Macaca fascicularis CRBN, Protein cereblon [A0A2K5UTD9]

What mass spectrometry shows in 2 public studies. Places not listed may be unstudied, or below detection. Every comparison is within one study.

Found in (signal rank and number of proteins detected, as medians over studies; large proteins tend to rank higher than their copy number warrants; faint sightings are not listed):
cerebral cortex; rank 2300 of 5300 (1 study)
spinal cord; rank 2800 of 5200 (1 study)

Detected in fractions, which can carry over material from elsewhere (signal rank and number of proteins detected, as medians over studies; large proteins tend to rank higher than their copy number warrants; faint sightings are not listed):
cerebral cortex, synaptosomes; rank 2100 of 7900 (1 study)